# Anion exchange protein (SLC4A10), Cavia porcellus

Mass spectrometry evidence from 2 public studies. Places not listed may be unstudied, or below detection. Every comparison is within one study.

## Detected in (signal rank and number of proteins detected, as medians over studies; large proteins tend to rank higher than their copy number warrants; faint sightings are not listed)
  cochlea [no. 900 of 1300 (1 study)]
  retina [no. 2600 of 6600 (1 study)]
  choroid [no. 4100 of 6700 (1 study)]